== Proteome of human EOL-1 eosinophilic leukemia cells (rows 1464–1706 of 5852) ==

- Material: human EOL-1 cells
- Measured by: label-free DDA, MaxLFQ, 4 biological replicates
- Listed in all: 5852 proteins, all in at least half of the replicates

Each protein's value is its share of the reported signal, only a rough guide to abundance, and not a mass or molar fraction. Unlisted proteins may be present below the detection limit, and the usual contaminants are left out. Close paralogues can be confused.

symbol	name	abundance (ppm)
RBM17	Splicing factor 45	110
RPS6KA3	Ribosomal protein S6 kinase alpha-3	110
VCPIP1	Deubiquitinating protein VCPIP1	110
ELAC2	Zinc phosphodiesterase ELAC protein 2	110
MEMO1	Protein MEMO1	110
UQCRB	Cytochrome b-c1 complex subunit 7	110
RBM28	RNA-binding protein 28	110
RFC4	Replication factor C subunit 4	110
CDK12	Cyclin-dependent kinase 12	110
CWC27	Spliceosome-associated protein CWC27 homolog	110
CDKN2AIP	CDKN2A-interacting protein	110
LIG3	DNA ligase 3	110
PLXNB2	Plexin-B2	110
VPS26A	Vacuolar protein sorting-associated protein 26A	110
IRF2BP1	Interferon regulatory factor 2-binding protein 1	110
ARFGAP2	ADP-ribosylation factor GTPase-activating protein 2	110
NDUFV3	NADH dehydrogenase [ubiquinone] flavoprotein 3, mitochondrial	110
PBRM1	Protein polybromo-1	110
NKRF	NF-kappa-B-repressing factor	110
CPT1A	Carnitine O-palmitoyltransferase 1, liver isoform	110
CRKL	Crk-like protein	110
C9orf78	Splicing factor C9orf78	110
NOB1	RNA-binding protein NOB1	110
UBQLN4	Ubiquilin-4	110
RAB1B	Ras-related protein Rab-1B	110
APPL1	DCC-interacting protein 13-alpha	110
TBCD	Tubulin-specific chaperone D	110
MAP1S	Microtubule-associated protein 1S	110
TBL3	Transducin beta-like protein 3	110
RNF213	E3 ubiquitin-protein ligase RNF213	110
KIF11	Kinesin-like protein KIF11	110
RPS4Y1	Small ribosomal subunit protein eS4, Y isoform 1	110
CTNND1	Catenin delta-1	110
PPP1R7	Protein phosphatase 1 regulatory subunit 7	110
COX7C	Cytochrome c oxidase subunit 7C, mitochondrial	110
MYCBP	c-Myc-binding protein	110
OSTF1	Osteoclast-stimulating factor 1	110
TIMM50	Mitochondrial import inner membrane translocase subunit TIM50	110
EBNA1BP2	Probable rRNA-processing protein EBP2	110
CYBB	NADPH oxidase 2	110
STX7	Syntaxin-7	110
NCAPG	Condensin complex subunit 3	110
QKI	KH domain-containing RNA-binding protein QKI	110
IDI1	Isopentenyl-diphosphate Delta-isomerase 1	110
SNX5	Sorting nexin-5	110
SELPLG	P-selectin glycoprotein ligand 1	110
CDC73	Parafibromin	110
DDX24	ATP-dependent RNA helicase DDX24	110
CPNE3	Copine-3	110
PUM3	Pumilio homolog 3	110
CHTOP	Chromatin target of PRMT1 protein	110
PAPOLA	Poly(A) polymerase alpha	110
WAPL	Wings apart-like protein homolog	100
H2BC21/H2BC11/H2BC3/…	Histone H2B type 2-E	100
GBF1	Golgi-specific brefeldin A-resistance guanine nucleotide exchange factor 1	100
MRPL37	Large ribosomal subunit protein mL37	100
EEF1E1	Eukaryotic translation elongation factor 1 epsilon-1	100
ATP5MK	ATP synthase F(0) complex subunit k, mitochondrial	100
CSNK2B	Casein kinase II subunit beta	100
ZNF638	Zinc finger protein 638	100
ASS1	Argininosuccinate synthase	100
RBM10	RNA-binding protein 10	100
ALDOC	Fructose-bisphosphate aldolase C	100
TAPBP	Tapasin	100
PRKRA	Interferon-inducible double-stranded RNA-dependent protein kinase activator A	100
PRRC2A	Protein PRRC2A	100
CPSF3	Cleavage and polyadenylation specificity factor subunit 3	100
EPS15L1	Epidermal growth factor receptor substrate 15-like 1	100
TSR1	Pre-rRNA-processing protein TSR1 homolog	100
EIF2B1	Translation initiation factor eIF2B subunit alpha	100
HEBP2	Heme-binding protein 2	100
RFC3	Replication factor C subunit 3	100
UFC1	Ubiquitin-fold modifier-conjugating enzyme 1	100
NOL6	Nucleolar protein 6	100
ZNF326	DBIRD complex subunit ZNF326	100
GIT2	ARF GTPase-activating protein GIT2	100
DNPEP	Aspartyl aminopeptidase	100
POLDIP3	Polymerase delta-interacting protein 3	100
EMD	Emerin	100
RRP1B	Ribosomal RNA processing protein 1 homolog B	100
SLC44A1	Choline transporter-like protein 1	100
XAB2	Pre-mRNA-splicing factor SYF1	100
NAXE	NAD(P)H-hydrate epimerase	100
NPM3	Nucleoplasmin-3	100
RPS10	Small ribosomal subunit protein eS10	100
RNF20	E3 ubiquitin-protein ligase BRE1A	100
VPS25	Vacuolar protein-sorting-associated protein 25	100
DICER1	Endoribonuclease Dicer	100
RBM15	RNA-binding protein 15	100
AASDHPPT	L-aminoadipate-semialdehyde dehydrogenase-phosphopantetheinyl transferase	100
TUBA1A	Tubulin alpha-1A chain	100
DHX16	Pre-mRNA-splicing factor ATP-dependent RNA helicase DHX16	100
GORASP2	Golgi reassembly-stacking protein 2	100
CSTF2T	Cleavage stimulation factor subunit 2 tau variant	100
CZIB	CXXC motif containing zinc binding protein	100
ZRANB2	Zinc finger Ran-binding domain-containing protein 2	100
PPP1R12A	Protein phosphatase 1 regulatory subunit 12A	100
UTP14A	U3 small nucleolar RNA-associated protein 14 homolog A	100
FDFT1	Squalene synthase	100
TOMM5	Mitochondrial import receptor subunit TOM5 homolog	100
DUSP3	Dual specificity protein phosphatase 3	100
ROCK1	Rho-associated protein kinase 1	100
PUS1	Pseudouridylate synthase 1 homolog	100
ADD1	Alpha-adducin	100
AFDN	Afadin	100
TAP2	Antigen peptide transporter 2	100
KDM3B	Lysine-specific demethylase 3B	100
DNPH1	5-hydroxymethyl-dUMP N-hydrolase	100
IDH3B	Isocitrate dehydrogenase [NAD] subunit beta, mitochondrial	99
TRRAP	Transformation/transcription domain-associated protein	99
CD74	HLA class II histocompatibility antigen gamma chain	99
TUBA1C	Tubulin alpha-1C chain	99
HMOX2	Heme oxygenase 2	99
LNPEP	Leucyl-cystinyl aminopeptidase	99
HSH2D	Hematopoietic SH2 domain-containing protein	98
NPC2	NPC intracellular cholesterol transporter 2	98
CNN2	Calponin-2	98
BOD1L1	Biorientation of chromosomes in cell division protein 1-like 1	98
RAB3GAP1	Rab3 GTPase-activating protein catalytic subunit	98
TRIM72	Tripartite motif-containing protein 72	98
GMEB2	Glucocorticoid modulatory element-binding protein 2	98
NUP85	Nuclear pore complex protein Nup85	98
CENPF	Centromere protein F	98
PSMB10	Proteasome subunit beta type-10	98
TMEM109	Voltage-gated monoatomic cation channel TMEM109	98
NELFA	Negative elongation factor A	98
SWAP70	Switch-associated protein 70	98
PTPA	Serine/threonine-protein phosphatase 2A activator	98
IKZF1	DNA-binding protein Ikaros	97
CUL1	Cullin-1	97
DNAJB11	DnaJ homolog subfamily B member 11	97
NCAPH	Condensin complex subunit 2	97
ELOA	Elongin-A	97
GGCT	Gamma-glutamylcyclotransferase	97
PRPS2	Ribose-phosphate pyrophosphokinase 2	97
SCCPDH	Saccharopine dehydrogenase-like oxidoreductase	97
MEF2D	Myocyte-specific enhancer factor 2D	97
SF3B4	Splicing factor 3B subunit 4	97
ZFR	Zinc finger RNA-binding protein	97
TMED2	Transmembrane emp24 domain-containing protein 2	97
NDUFV1	NADH dehydrogenase [ubiquinone] flavoprotein 1, mitochondrial	96
MYDGF	Myeloid-derived growth factor	96
PICALM	Phosphatidylinositol-binding clathrin assembly protein	96
GPS1	COP9 signalosome complex subunit 1	96
RRS1	Ribosome biogenesis regulatory protein homolog	96
CISD2	CDGSH iron-sulfur domain-containing protein 2	96
DIDO1	Death-inducer obliterator 1	96
XRCC1	DNA repair protein XRCC1	96
CORO1B	Coronin-1B	96
TBCE	Tubulin-specific chaperone E	96
RAB3GAP2	Rab3 GTPase-activating protein non-catalytic subunit	96
TTC1	Tetratricopeptide repeat protein 1	96
MAPKAPK2	MAP kinase-activated protein kinase 2	95
NDUFA5	NADH dehydrogenase [ubiquinone] 1 alpha subcomplex subunit 5	95
SLC16A1	Monocarboxylate transporter 1	95
BCAS2	Pre-mRNA-splicing factor SPF27	95
RTF1	RNA polymerase-associated protein RTF1 homolog	95
NOC4L	Nucleolar complex protein 4 homolog	95
GCDH	Glutaryl-CoA dehydrogenase, mitochondrial	95
ATP6V1H	V-type proton ATPase subunit H	95
ARRB1	Beta-arrestin-1	95
RNF40	E3 ubiquitin-protein ligase BRE1B	95
FTSJ3	pre-rRNA 2'-O-ribose RNA methyltransferase FTSJ3	94
DGKZ	Diacylglycerol kinase zeta	94
MRPS22	Small ribosomal subunit protein mS22	94
PPM1A	Protein phosphatase 1A	94
NDUFS7	NADH dehydrogenase [ubiquinone] iron-sulfur protein 7, mitochondrial	94
WDR36	WD repeat-containing protein 36	94
ZMPSTE24	CAAX prenyl protease 1 homolog	94
MTX1	Metaxin-1	94
VTA1	Vacuolar protein sorting-associated protein VTA1 homolog	94
TRMT112	Multifunctional methyltransferase subunit TRM112-like protein	94
KEAP1	Kelch-like ECH-associated protein 1	94
USP48	Ubiquitin carboxyl-terminal hydrolase 48	94
AHCTF1	Protein ELYS	94
ACACA	Acetyl-CoA carboxylase 1	94
SH3BP1	SH3 domain-binding protein 1	94
TOMM20	Mitochondrial import receptor subunit TOM20 homolog	93
ENOPH1	Enolase-phosphatase E1	93
STK4	Serine/threonine-protein kinase 4	93
ACTR1B	Beta-centractin	93
NDUFA13	NADH dehydrogenase [ubiquinone] 1 alpha subcomplex subunit 13	93
ARMT1	Damage-control phosphatase ARMT1	93
COPS5	COP9 signalosome complex subunit 5	93
GLUL	Glutamine synthetase	93
RBM27	RNA-binding protein 27	93
PIK3R1	Phosphatidylinositol 3-kinase regulatory subunit alpha	92
MRPL46	Large ribosomal subunit protein mL46	92
PDE12	2',5'-phosphodiesterase 12	92
NDE1	Nuclear distribution protein nudE homolog 1	92
DDX50	ATP-dependent RNA helicase DDX50	92
HM13	Signal peptide peptidase	92
ANXA4	Annexin A4	92
PSMD10	26S proteasome non-ATPase regulatory subunit 10	92
ARPC5L	Actin-related protein 2/3 complex subunit 5-like protein	92
GFPT1	Glutamine--fructose-6-phosphate aminotransferase [isomerizing] 1	92
SIN3A	Paired amphipathic helix protein Sin3a	92
RAB6A	Ras-related protein Rab-6A	92
ACSL4	Long-chain-fatty-acid--CoA ligase 4	91
REPS1	RalBP1-associated Eps domain-containing protein 1	91
RPL7L1	Ribosomal protein uL30-like	91
EPB41	Protein 4.1	91
ACOT7	Cytosolic acyl coenzyme A thioester hydrolase	90
ATP5ME	ATP synthase F(0) complex subunit e, mitochondrial	90
WASHC5	WASH complex subunit 5	90
IMPDH1	Inosine-5'-monophosphate dehydrogenase 1	90
ZC3H11A	Zinc finger CCCH domain-containing protein 11A	90
RPL37A	Ribosomal protein L37a	90
OGFR	Opioid growth factor receptor	90
PFKP	ATP-dependent 6-phosphofructokinase, platelet type	90
PPP1R10	Serine/threonine-protein phosphatase 1 regulatory subunit 10	90
TIPRL	TIP41-like protein	90
NCOR1	Nuclear receptor corepressor 1	89
DYNLL1	Dynein light chain 1, cytoplasmic	89
HIBCH	3-hydroxyisobutyryl-CoA hydrolase, mitochondrial	89
FANCI	Fanconi anemia group I protein	89
PRKAR2A	cAMP-dependent protein kinase type II-alpha regulatory subunit	89
COX7A2	Cytochrome c oxidase subunit 7A2, mitochondrial	89
DNTTIP2	Deoxynucleotidyltransferase terminal-interacting protein 2	89
ADPGK	ADP-dependent glucokinase	89
CARM1	Histone-arginine methyltransferase CARM1	89
DPP9	Dipeptidyl peptidase 9	89
ABHD10	Palmitoyl-protein thioesterase ABHD10, mitochondrial	88
DIP2B	Disco-interacting protein 2 homolog B	88
ALDH4A1	Delta-1-pyrroline-5-carboxylate dehydrogenase, mitochondrial	88
GNB4	Guanine nucleotide-binding protein subunit beta-4	88
VPS52	Vacuolar protein sorting-associated protein 52 homolog	88
RAE1	mRNA export factor RAE1	88
CSTF3	Cleavage stimulation factor subunit 3	88
NEMF	Ribosome quality control complex subunit NEMF	87
MARCKS	Myristoylated alanine-rich C-kinase substrate	87
SCAF8	SR-related and CTD-associated factor 8	87
ARL6IP5	PRA1 family protein 3	87
MCTS1	Malignant T-cell-amplified sequence 1	87
RANBP3	Ran-binding protein 3	87
CRYZ	Quinone oxidoreductase	87
PSMD9	26S proteasome non-ATPase regulatory subunit 9	87
AARS2	Alanine--tRNA ligase, mitochondrial	87
SLC25A11	Mitochondrial 2-oxoglutarate/malate carrier protein	87
MRI1	Methylthioribose-1-phosphate isomerase	87
IPO11	Importin-11	87
DNAJC2	DnaJ homolog subfamily C member 2	86
SCAMP1	Secretory carrier-associated membrane protein 1	86